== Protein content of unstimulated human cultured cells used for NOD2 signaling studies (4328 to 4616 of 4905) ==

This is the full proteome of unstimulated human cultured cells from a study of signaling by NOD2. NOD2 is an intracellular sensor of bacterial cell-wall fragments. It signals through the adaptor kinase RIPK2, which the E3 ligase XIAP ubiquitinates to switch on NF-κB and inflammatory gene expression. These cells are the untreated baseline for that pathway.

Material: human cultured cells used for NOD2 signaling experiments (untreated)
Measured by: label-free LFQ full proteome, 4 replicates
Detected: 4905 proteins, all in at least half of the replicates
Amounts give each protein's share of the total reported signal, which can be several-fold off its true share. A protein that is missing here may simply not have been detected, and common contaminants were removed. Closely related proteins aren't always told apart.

RIPK2 (Receptor-interacting serine/threonine-protein kinase 2): 5.6 ppm, found in 3 of 4; CARD6 (Caspase recruitment domain-containing protein 6): 5.6 ppm; ATPAF2 (ATP synthase mitochondrial F1 complex assembly factor 2): 5.6 ppm; GTF2H2C/GTF2H2 (General transcription factor IIH subunit 2-like protein): 5.6 ppm; MEAK7 (MTOR-associated protein MEAK7): 5.6 ppm, found in 3 of 4; ZNF428 (Zinc finger protein 428): 5.6 ppm; CIZ1 (Cip1-interacting zinc finger protein): 5.6 ppm; GET4 (Golgi to ER traffic protein 4 homolog): 5.6 ppm; B4GALT3 (Beta-1,4-galactosyltransferase 3): 5.5 ppm; EIF4ENIF1 (Eukaryotic translation initiation factor 4E transporter): 5.5 ppm; PSMF1 (Proteasome inhibitor PI31 subunit): 5.5 ppm, found in 3 of 4; RRM2B (Ribonucleoside-diphosphate reductase subunit M2 B): 5.5 ppm.
NUDT12 (NAD-capped RNA hydrolase NUDT12): 5.5 ppm, found in 3 of 4; MAP3K4 (Mitogen-activated protein kinase kinase kinase 4): 5.5 ppm; ARK2N (Protein ARK2N): 5.5 ppm, found in 3 of 4; NFX1 (Transcriptional repressor NF-X1): 5.5 ppm; RETREG3 (Reticulophagy regulator 3): 5.5 ppm; TCF12 (Transcription factor 12): 5.5 ppm; HAUS5 (HAUS augmin-like complex subunit 5): 5.5 ppm, found in 3 of 4; MKLN1 (Muskelin): 5.5 ppm; MYL6B (Myosin light chain 6B): 5.5 ppm; PHC2 (Polyhomeotic-like protein 2): 5.5 ppm, found in 3 of 4; POMK (Protein O-mannose kinase): 5.5 ppm; TGFBR1 (TGF-beta receptor type-1): 5.5 ppm.
PRORP (Mitochondrial ribonuclease P catalytic subunit): 5.4 ppm; CD36 (Platelet glycoprotein 4): 5.4 ppm; SELPLG (P-selectin glycoprotein ligand 1): 5.4 ppm, found in 3 of 4; FYB1 (FYN-binding protein 1): 5.4 ppm; SUN1 (SUN domain-containing protein 1): 5.4 ppm; FTSJ1 (tRNA (cytidine(32)/guanosine(34)-2'-O)-methyltransferase): 5.4 ppm; PON2 (Serum paraoxonase/arylesterase 2): 5.4 ppm, found in 3 of 4; NSL1 (Kinetochore-associated protein NSL1 homolog): 5.4 ppm, found in 3 of 4; SPATS2L (SPATS2-like protein): 5.4 ppm; ATF7IP (Activating transcription factor 7-interacting protein 1): 5.4 ppm, found in 2 of 4; SERINC1 (Serine incorporator 1): 5.4 ppm; FXYD5 (FXYD domain-containing ion transport regulator 5): 5.4 ppm.
COQ3 (Ubiquinone biosynthesis O-methyltransferase, mitochondrial): 5.4 ppm; KLHDC3 (Kelch domain-containing protein 3): 5.4 ppm; MMADHC (Cobalamin trafficking protein CblD): 5.4 ppm; NFATC2IP (NFATC2-interacting protein): 5.4 ppm; TMLHE (Trimethyllysine dioxygenase, mitochondrial): 5.3 ppm, found in 3 of 4; RBM19 (Probable RNA-binding protein 19): 5.3 ppm; EIF2D (Eukaryotic translation initiation factor 2D): 5.3 ppm; VPS53 (Vacuolar protein sorting-associated protein 53 homolog): 5.3 ppm; DDX51 (ATP-dependent RNA helicase DDX51): 5.3 ppm; SLC12A9 (Solute carrier family 12 member 9): 5.3 ppm, found in 3 of 4; POLE4 (DNA polymerase epsilon subunit 4): 5.3 ppm; MED25 (Mediator of RNA polymerase II transcription subunit 25): 5.3 ppm, found in 3 of 4.
ATG4B (Cysteine protease ATG4B): 5.3 ppm; TADA3 (Transcriptional adapter 3): 5.3 ppm, found in 3 of 4; VRK2 (Serine/threonine-protein kinase VRK2): 5.3 ppm; SLC9A1 (Sodium/hydrogen exchanger 1): 5.3 ppm, found in 3 of 4; PDCD2L (Programmed cell death protein 2-like): 5.3 ppm; UTP25 (U3 small nucleolar RNA-associated protein 25 homolog): 5.3 ppm; RAB22A (Ras-related protein Rab-22A): 5.3 ppm; ATP5ME (ATP synthase F(0) complex subunit e, mitochondrial): 5.3 ppm; URB2 (Unhealthy ribosome biogenesis protein 2 homolog): 5.3 ppm; UBAC1 (Ubiquitin-associated domain-containing protein 1): 5.3 ppm; HPS6 (BLOC-2 complex member HPS6): 5.3 ppm; BCL7C (B-cell CLL/lymphoma 7 protein family member C): 5.3 ppm, found in 3 of 4.
UFSP2 (Ufm1-specific protease 2): 5.2 ppm; PLEKHM2 (Pleckstrin homology domain-containing family M member 2): 5.2 ppm, found in 3 of 4; FOXP4 (Forkhead box protein P4): 5.2 ppm; GIPC1 (PDZ domain-containing protein GIPC1): 5.2 ppm; NAA30 (N-alpha-acetyltransferase 30): 5.2 ppm, found in 3 of 4; MED29 (Mediator of RNA polymerase II transcription subunit 29): 5.2 ppm, found in 2 of 4; RANGRF (Ran guanine nucleotide release factor): 5.2 ppm; PREPL (Prolyl endopeptidase-like): 5.2 ppm; SLC6A8 (Sodium- and chloride-dependent creatine transporter 1): 5.2 ppm; FAM118B (Protein FAM118B): 5.2 ppm; GPATCH11 (G patch domain-containing protein 11): 5.2 ppm, found in 3 of 4; TOP3A (DNA topoisomerase 3-alpha): 5.2 ppm.
UBE2E2 (Ubiquitin-conjugating enzyme E2 E2): 5.2 ppm, found in 3 of 4; NAA16 (N-alpha-acetyltransferase 16, NatA auxiliary subunit): 5.1 ppm; PSTPIP2 (Proline-serine-threonine phosphatase-interacting protein 2): 5.1 ppm; TRMT11 (tRNA (guanine(10)-N(2))-methyltransferase TRMT11): 5.1 ppm; PAPSS2 (Bifunctional 3'-phosphoadenosine 5'-phosphosulfate synthase 2): 5.1 ppm; DROSHA (Ribonuclease 3): 5.1 ppm, found in 3 of 4; TMEM106B (Transmembrane protein 106B): 5.1 ppm, found in 3 of 4; RPF1 (Ribosome production factor 1): 5.1 ppm; HIF1AN (Hypoxia-inducible factor 1-alpha inhibitor): 5.1 ppm, found in 2 of 4; CCNH (Cyclin-H): 5.1 ppm; INTS8 (Integrator complex subunit 8): 5.1 ppm; RPS6KB2 (Ribosomal protein S6 kinase beta-2): 5.1 ppm.
CDCA8 (Borealin): 5.1 ppm, found in 3 of 4; SLC4A7 (Sodium bicarbonate cotransporter 3): 5 ppm; THEM6 (Protein THEM6): 5 ppm; DNTTIP1 (Deoxynucleotidyltransferase terminal-interacting protein 1): 5 ppm; ZDHHC13 (Palmitoyltransferase ZDHHC13): 5 ppm; ARRDC1 (Arrestin domain-containing protein 1): 5 ppm; TTK (Dual specificity protein kinase TTK): 5 ppm; DMAC1 (Distal membrane-arm assembly complex protein 1): 5 ppm, found in 3 of 4; RAB31 (Ras-related protein Rab-31): 5 ppm; RELCH (RAB11-binding protein RELCH): 5 ppm, found in 3 of 4; ZNF217 (Zinc finger protein 217): 5 ppm; PRKAR2B (cAMP-dependent protein kinase type II-beta regulatory subunit): 5 ppm.
NSRP1 (Nuclear speckle splicing regulatory protein 1): 5 ppm, found in 3 of 4; IBA57 (Iron-sulfur cluster assembly factor IBA57, mitochondrial): 5 ppm; NDRG2 (Protein NDRG2): 5 ppm; BAD (Bcl2-associated agonist of cell death): 4.9 ppm, found in 3 of 4; PIK3C2A (Phosphatidylinositol 4-phosphate 3-kinase C2 domain-containing subunit alpha): 4.9 ppm; OXLD1 (Oxidoreductase-like domain-containing protein 1): 4.9 ppm; UBASH3B (Ubiquitin-associated and SH3 domain-containing protein B): 4.9 ppm, found in 3 of 4; SDHAF2 (Succinate dehydrogenase assembly factor 2, mitochondrial): 4.9 ppm, found in 2 of 4; RSBN1L (Lysine-specific demethylase RSBN1L): 4.9 ppm, found in 3 of 4; RACGAP1 (Rac GTPase-activating protein 1): 4.9 ppm; BOLA1 (BolA-like protein 1): 4.9 ppm; MAP3K20 (Mitogen-activated protein kinase kinase kinase 20): 4.9 ppm, found in 3 of 4.
RBM7 (RNA-binding protein 7): 4.9 ppm; CD58 (Lymphocyte function-associated antigen 3): 4.9 ppm, found in 2 of 4; LARP4 (La-related protein 4): 4.9 ppm; TMOD1 (Tropomodulin-1): 4.9 ppm, found in 3 of 4; GTF2E1 (General transcription factor IIE subunit 1): 4.9 ppm, found in 3 of 4; ZBTB7B (Zinc finger and BTB domain-containing protein 7B): 4.8 ppm; OCLN (Occludin): 4.8 ppm, found in 3 of 4; TIMM29 (Mitochondrial import inner membrane translocase subunit Tim29): 4.8 ppm; GDPGP1 (GDP-D-glucose phosphorylase 1): 4.8 ppm; GNB2L1: 4.8 ppm; CHEK1 (Serine/threonine-protein kinase Chk1): 4.8 ppm; SLC38A2 (Sodium-coupled neutral amino acid symporter 2): 4.8 ppm, found in 2 of 4.
RGS14 (Regulator of G-protein signaling 14): 4.8 ppm, found in 3 of 4; TRAPPC10 (Trafficking protein particle complex subunit 10): 4.8 ppm, found in 3 of 4; FAM20B (Glycosaminoglycan xylosylkinase): 4.8 ppm; ATG2B (Autophagy-related protein 2 homolog B): 4.8 ppm, found in 2 of 4; CYBB (NADPH oxidase 2): 4.8 ppm; ZNF629 (Zinc finger protein 629): 4.8 ppm; PACSIN3 (Protein kinase C and casein kinase substrate in neurons protein 3): 4.7 ppm; RNF2 (E3 ubiquitin-protein ligase RING2): 4.7 ppm; ERCC5 (DNA excision repair protein ERCC-5): 4.7 ppm; MTG1 (Mitochondrial ribosome-associated GTPase 1): 4.7 ppm; HIP1 (Huntingtin-interacting protein 1): 4.7 ppm; UQCC2 (Ubiquinol-cytochrome c reductase complex assembly factor 2): 4.7 ppm.
BORCS6 (BLOC-1-related complex subunit 6): 4.7 ppm; ALDH3B1 (Aldehyde dehydrogenase family 3 member B1): 4.6 ppm; DPP8 (Dipeptidyl peptidase 8): 4.6 ppm, found in 3 of 4; CDC34 (Ubiquitin-conjugating enzyme E2 R1): 4.6 ppm, found in 3 of 4; IVNS1ABP (Influenza virus NS1A-binding protein): 4.6 ppm; GTF2H4 (General transcription factor IIH subunit 4): 4.6 ppm; STK17B (Serine/threonine-protein kinase 17B): 4.6 ppm; SIKE1 (Suppressor of IKBKE 1): 4.6 ppm; USP32 (Ubiquitin carboxyl-terminal hydrolase 32): 4.5 ppm, found in 3 of 4; TP53I11 (Tumor protein p53-inducible protein 11): 4.5 ppm, found in 3 of 4; ANAPC4 (Anaphase-promoting complex subunit 4): 4.5 ppm, found in 3 of 4; ARL2BP (ADP-ribosylation factor-like protein 2-binding protein): 4.5 ppm.
TOMM40L (Mitochondrial import receptor subunit TOM40B): 4.5 ppm, found in 3 of 4; SPRYD7 (SPRY domain-containing protein 7): 4.5 ppm, found in 3 of 4; COG6 (Conserved oligomeric Golgi complex subunit 6): 4.5 ppm; RIPK3 (Receptor-interacting serine/threonine-protein kinase 3): 4.5 ppm; SBF1 (Myotubularin-related protein 5): 4.5 ppm; USP25 (Ubiquitin carboxyl-terminal hydrolase 25): 4.5 ppm; INTS10 (Integrator complex subunit 10): 4.5 ppm; RAD54B (DNA repair and recombination protein RAD54B): 4.5 ppm; TMX2 (Thioredoxin-related transmembrane protein 2): 4.5 ppm, found in 3 of 4; CMC1 (COX assembly mitochondrial protein homolog): 4.4 ppm; FHL1 (Four and a half LIM domains protein 1): 4.4 ppm; NISCH (Nischarin): 4.4 ppm, found in 3 of 4.
KDM2B (Lysine-specific demethylase 2B): 4.4 ppm, found in 3 of 4; PI4K2A (Phosphatidylinositol 4-kinase type 2-alpha): 4.4 ppm, found in 3 of 4; PHF8 (Histone lysine demethylase PHF8): 4.4 ppm, found in 2 of 4; PEF1 (Peflin): 4.4 ppm, found in 2 of 4; ETV6 (Transcription factor ETV6): 4.4 ppm; OSBPL1A (Oxysterol-binding protein-related protein 1): 4.4 ppm, found in 3 of 4; DUSP9 (Dual specificity protein phosphatase 9): 4.4 ppm, found in 3 of 4; HAUS3 (HAUS augmin-like complex subunit 3): 4.3 ppm, found in 3 of 4; SLC38A10 (Solute carrier family 38 member 10): 4.3 ppm, found in 3 of 4; PSMG3 (Proteasome assembly chaperone 3): 4.3 ppm; CTU2 (Cytoplasmic tRNA 2-thiolation protein 2): 4.3 ppm; AVL9 (Late secretory pathway protein AVL9 homolog): 4.3 ppm, found in 3 of 4.
NSMCE4A (Non-structural maintenance of chromosomes element 4 homolog A): 4.3 ppm, found in 3 of 4; ELMOD2 (ELMO domain-containing protein 2): 4.3 ppm; KATNA1 (Katanin p60 ATPase-containing subunit A1): 4.3 ppm; TMEM87B (Transmembrane protein 87B): 4.3 ppm, found in 3 of 4; MZT1 (Mitotic-spindle organizing protein 1): 4.3 ppm, found in 3 of 4; FDX1 (Adrenodoxin, mitochondrial): 4.3 ppm, found in 2 of 4; CD109 (CD109 antigen): 4.2 ppm; PHC3 (Polyhomeotic-like protein 3): 4.2 ppm; RALBP1 (RalA-binding protein 1): 4.2 ppm; HMCES (Abasic site processing protein HMCES): 4.2 ppm, found in 3 of 4; ACTR8 (Actin-related protein 8): 4.2 ppm, found in 3 of 4; ISCU (Iron-sulfur cluster assembly enzyme ISCU): 4.2 ppm, found in 3 of 4.
MTERF3 (Transcription termination factor 3, mitochondrial): 4.2 ppm; MVB12A (Multivesicular body subunit 12A): 4.2 ppm; RPIA (Ribose-5-phosphate isomerase): 4.2 ppm; SLC5A6 (Sodium-dependent multivitamin transporter): 4.2 ppm, found in 3 of 4; DPH1 (2-(3-amino-3-carboxypropyl)histidine synthase subunit 1): 4.2 ppm; REPIN1 (DNA-binding protein REPIN1): 4.2 ppm; TOMM7 (Mitochondrial import receptor subunit TOM7 homolog): 4.2 ppm, found in 3 of 4; ZGPAT (Zinc finger CCCH-type with G patch domain-containing protein): 4.2 ppm; TTI2 (TELO2-interacting protein 2): 4.1 ppm; C9orf40 (Uncharacterized protein C9orf40): 4.1 ppm, found in 3 of 4; CHTF18 (Chromosome transmission fidelity protein 18 homolog): 4.1 ppm; TFB1M (Dimethyladenosine transferase 1, mitochondrial): 4.1 ppm.
SNRNP27 (U4/U6.U5 small nuclear ribonucleoprotein 27 kDa protein): 4.1 ppm; RDH14 (Retinol dehydrogenase 14): 4.1 ppm, found in 3 of 4; RNF169 (E3 ubiquitin-protein ligase RNF169): 4.1 ppm, found in 3 of 4; Mgu (Uroporphyrinogen-III synthase): 4.1 ppm, found in 3 of 4; SGK3 (Serine/threonine-protein kinase Sgk3): 4.1 ppm, found in 3 of 4; AFG2B (ATPase family gene 2 protein homolog B): 4.1 ppm; RFX1 (MHC class II regulatory factor RFX1): 4 ppm; SIRT5 (NAD-dependent protein deacylase sirtuin-5, mitochondrial): 4 ppm, found in 3 of 4; CDC25C (M-phase inducer phosphatase 3): 4 ppm, found in 3 of 4; FSAF1 (40S small subunit processome assembly factor 1): 4 ppm, found in 3 of 4; ATP6V0A2 (V-type proton ATPase 116 kDa subunit a 2): 4 ppm; CGAS (Cyclic GMP-AMP synthase): 4 ppm.
TAF9/TAF9B (Transcription initiation factor TFIID subunit 9): 4 ppm; FCHO2 (F-BAR domain only protein 2): 4 ppm; ALG6 (Dolichyl pyrophosphate Man9GlcNAc2 alpha-1,3-glucosyltransferase): 4 ppm; HS2ST1 (Heparan sulfate 2-O-sulfotransferase 1): 4 ppm, found in 3 of 4; YIF1A (Protein YIF1A): 4 ppm, found in 2 of 4; POLR3B (DNA-directed RNA polymerase III subunit RPC2): 4 ppm, found in 3 of 4; TMEM120A (Transmembrane protein 120A): 4 ppm; CRLF3 (Cytokine receptor-like factor 3): 4 ppm; NT5DC3 (5'-nucleotidase domain-containing protein 3): 4 ppm; KANK2 (KN motif and ankyrin repeat domain-containing protein 2): 4 ppm; GCFC2 (Intron Large complex component GCFC2): 4 ppm, found in 3 of 4; PPCDC (Phosphopantothenoylcysteine decarboxylase): 4 ppm.
TTC19 (Tetratricopeptide repeat protein 19, mitochondrial): 4 ppm; MAPK7 (Mitogen-activated protein kinase 7): 4 ppm; SLC33A1 (Acetyl-coenzyme A transporter 1): 4 ppm, found in 3 of 4; TRNAU1AP (tRNA selenocysteine 1-associated protein 1): 4 ppm; NDUFAF7 (Protein arginine methyltransferase NDUFAF7, mitochondrial): 4 ppm; ANKRD52 (Serine/threonine-protein phosphatase 6 regulatory ankyrin repeat subunit C): 4 ppm, found in 3 of 4; ELP6 (Elongator complex protein 6): 3.9 ppm; SLC37A4 (Glucose-6-phosphate exchanger SLC37A4): 3.9 ppm; NAAA (N-acylethanolamine-hydrolyzing acid amidase): 3.9 ppm, found in 3 of 4; DGCR8 (Microprocessor complex subunit DGCR8): 3.9 ppm; TRABD (TraB domain-containing protein): 3.9 ppm, found in 2 of 4; TRAPPC6A (Trafficking protein particle complex subunit 6A): 3.9 ppm, found in 3 of 4.
CCNY (Cyclin-Y): 3.9 ppm; LDLRAP1 (Low density lipoprotein receptor adapter protein 1): 3.9 ppm, found in 3 of 4; FAM120B (Constitutive coactivator of peroxisome proliferator-activated receptor gamma): 3.9 ppm; NEDD1 (Protein NEDD1): 3.9 ppm; COX7A2L (Cytochrome c oxidase subunit 7A2-like, mitochondrial): 3.9 ppm, found in 3 of 4; TDRD3 (Tudor domain-containing protein 3): 3.9 ppm; GSTCD (Glutathione S-transferase C-terminal domain-containing protein): 3.9 ppm, found in 3 of 4; LRRC20 (Leucine-rich repeat-containing protein 20): 3.8 ppm; GTF2H3 (General transcription factor IIH subunit 3): 3.8 ppm; DDX31 (ATP-dependent DNA helicase DDX31): 3.8 ppm, found in 3 of 4; FIGNL1 (Fidgetin-like protein 1): 3.8 ppm, found in 3 of 4; SIAE (Sialate O-acetylesterase): 3.8 ppm.
ZFAND6 (AN1-type zinc finger protein 6): 3.8 ppm; INPP4B (Inositol polyphosphate 4-phosphatase type II): 3.8 ppm; CDK7 (Cyclin-dependent kinase 7): 3.8 ppm, found in 3 of 4; TIMM17B (Mitochondrial import inner membrane translocase subunit Tim17-B): 3.8 ppm, found in 3 of 4; YY1AP1 (YY1-associated protein 1): 3.8 ppm; MED6 (Mediator of RNA polymerase II transcription subunit 6): 3.8 ppm, found in 3 of 4; UCKL1 (Uridine-cytidine kinase-like 1): 3.8 ppm, found in 3 of 4; UNC119B (Protein unc-119 homolog B): 3.8 ppm, found in 3 of 4; SLC39A10 (Zinc transporter ZIP10): 3.8 ppm; ORC3 (Origin recognition complex subunit 3): 3.8 ppm; SETD2 (Histone-lysine N-methyltransferase SETD2): 3.8 ppm; KIF20B (Kinesin-like protein KIF20B): 3.7 ppm, found in 3 of 4.
DDHD2 (Triacylglycerol hydrolase DDHD2): 3.7 ppm; GPR89A/GPR89B (Golgi pH regulator A): 3.7 ppm; GSTM4 (Glutathione S-transferase Mu 4): 3.7 ppm, found in 3 of 4; GFM2 (Ribosome-releasing factor 2, mitochondrial): 3.7 ppm; TEX30 (Testis-expressed protein 30): 3.7 ppm, found in 3 of 4; CUL7 (Cullin-7): 3.7 ppm; L3MBTL3 (Lethal(3)malignant brain tumor-like protein 3): 3.7 ppm; ATG2A (Autophagy-related protein 2 homolog A): 3.7 ppm, found in 3 of 4; DCAF10 (DDB1- and CUL4-associated factor 10): 3.7 ppm, found in 3 of 4; SPECC1L (Cytospin-A): 3.7 ppm, found in 3 of 4; NF2 (Merlin): 3.7 ppm; MYBPH (Myosin-binding protein H): 3.7 ppm, found in 3 of 4.
SUMF1 (Formylglycine-generating enzyme): 3.7 ppm, found in 3 of 4; NUDT18 (8-oxo-dGDP phosphatase NUDT18): 3.7 ppm; TRAPPC6B (Trafficking protein particle complex subunit 6B): 3.7 ppm, found in 2 of 4; SNIP1 (Smad nuclear-interacting protein 1): 3.7 ppm, found in 3 of 4; ATRN (Attractin): 3.6 ppm; ATG5 (Autophagy protein 5): 3.6 ppm; GOSR1 (Golgi SNAP receptor complex member 1): 3.6 ppm, found in 3 of 4; FIBP (Acidic fibroblast growth factor intracellular-binding protein): 3.6 ppm, found in 3 of 4; FBXL6 (F-box/LRR-repeat protein 6): 3.6 ppm; SLC25A40 (Mitochondrial glutathione transporter SLC25A40): 3.6 ppm, found in 3 of 4; RMND1 (Required for meiotic nuclear division protein 1 homolog): 3.6 ppm; RET (Proto-oncogene tyrosine-protein kinase receptor Ret): 3.6 ppm.
PIBF1 (Progesterone-induced-blocking factor 1): 3.6 ppm; CD4 (T-cell surface glycoprotein CD4): 3.6 ppm; VPS37B (Vacuolar protein sorting-associated protein 37B): 3.6 ppm, found in 3 of 4; CARD19 (Caspase recruitment domain-containing protein 19): 3.6 ppm; SETD1A (Histone-lysine N-methyltransferase SETD1A): 3.6 ppm, found in 3 of 4; MRGBP (MRG/MORF4L-binding protein): 3.5 ppm; CASC3 (Protein CASC3): 3.5 ppm, found in 3 of 4; SMG7 (Nonsense-mediated mRNA decay factor SMG7): 3.5 ppm; BCL2 (Apoptosis regulator Bcl-2): 3.5 ppm, found in 2 of 4; FAM76B (Protein FAM76B): 3.5 ppm, found in 3 of 4; RIOX2 (Ribosomal oxygenase 2): 3.5 ppm; FAM83H (Protein FAM83H): 3.5 ppm, found in 3 of 4.
RRAS (Ras-related protein R-Ras): 3.5 ppm.